# Ciz1 Ciz1 zinc finger protein, isoform A, Drosophila melanogaster

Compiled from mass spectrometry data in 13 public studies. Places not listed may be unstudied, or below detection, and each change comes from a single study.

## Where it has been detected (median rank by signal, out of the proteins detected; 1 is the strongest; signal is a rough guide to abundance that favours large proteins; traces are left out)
  testis: rank 1100 of 5700 (1 study)
  S2 cells (Drosophila melanogaster with Cricket paralysis virus): rank 710 of 1400 (1 study)
  S2 cells: rank 760 of 1400 (1 study)
  head: rank 1500 of 5100 (2 studies, 1200 to 1800)
  larva: rank 1600 of 5100 (2 studies, 1200 to 1900)
  prepupa: rank 1800 of 6900 (1 study)
  flight muscle: rank 1200 of 2200 (1 study)

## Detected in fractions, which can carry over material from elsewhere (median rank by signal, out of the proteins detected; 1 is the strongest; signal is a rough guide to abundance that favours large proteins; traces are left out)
  Kc167 cells, nucleus: rank 170 of 3600 (1 study)
  L2-4 cells, final pellet: rank 310 of 3300 (1 study)
  L2-4 cells, chromatin: rank 550 of 3400 (1 study)

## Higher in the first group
  salm knockdown vs wild type, in indirect flight muscles of adult Drosophila melanogaster: 2× (n=2)

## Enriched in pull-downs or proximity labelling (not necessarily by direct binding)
  Vasa-GFP pull-down vs GFP alone, in anti-GFP pull-downs from ovaries of transgenic Drosophila melanogaster flies: quantified only in Vasa (n=3)
  H2A.Z-FlagHA pull-down vs control pull-down, in anti-FLAG pull-downs from Drosophila melanogaster ovaries: quantified only in H2A.Z bait (n=3)
  Ctr9L pull-down vs GFP control, in anti-FLAG pull-downs from whole adult Drosophila melanogaster flies expressing tagged tPAF subunits vs anti-FLAG pull-downs from whole adult Drosophila melanogaster flies expressing 3xFLAG-3xV5-GFP-NLS: quantified only in Ctr9L (n=5)

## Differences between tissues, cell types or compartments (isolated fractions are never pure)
  jump muscle vs flight muscle, in Drosophila melanogaster: 2.1× higher (n=2)